**RPS21C – Small ribosomal subunit protein eS21y, Arabidopsis thaliana [Q3E902]**

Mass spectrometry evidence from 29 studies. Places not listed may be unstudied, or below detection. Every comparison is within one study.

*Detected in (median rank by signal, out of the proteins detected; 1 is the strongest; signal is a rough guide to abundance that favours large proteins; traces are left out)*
- leaf [no. 590 of 2500 (6 studies, 230 to 1900)]
- seed [no. 460 of 1400 (1 study)]
- embryo [no. 760 of 1900 (1 study)]
- root [no. 1400 of 5700 (2 studies, 660 to 2100)]
- whole plant [no. 1300 of 4600 (5 studies, 410 to 2000)]
- seedling [no. 1700 of 4700 (10 studies, middle half 1100 to 2100)]
- dry seed [no. 1400 of 2800 (1 study)]

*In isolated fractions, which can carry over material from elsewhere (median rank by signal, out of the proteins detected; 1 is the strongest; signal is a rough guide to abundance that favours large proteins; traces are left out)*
- hypocotyl, membranes [no. 200 of 910 (1 study)]
- hypocotyl, cytosol [no. 480 of 1700 (1 study)]
- leaf, membranes [no. 780 of 2600 (1 study)]

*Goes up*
- top1top2 double knockout vs wild type Col-0, in endogenous peptides extracted from leaves of 6-week-old Arabidopsis thaliana plants: 2.7× (n=3)
- 48 h vs 26 h after imbibition, in seeds of Arabidopsis thaliana Col-0: 2.8× (n=3)

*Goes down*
- pNHP1 line vs wild type, in leaves of 28-day-old Arabidopsis thaliana plants: 1.5× (n=3)
- pNHP2 line vs wild type, in leaves of 28-day-old Arabidopsis thaliana plants: 1.6× (n=3)
- 72 h white light vs 0 h (etiolated), in whole seedlings of Arabidopsis thaliana Col-0 grown 3 days in the dark: 2.5× (n=3)
- 96 h white light vs 0 h (etiolated), in whole seedlings of Arabidopsis thaliana Col-0 grown 3 days in the dark: 2× (n=3)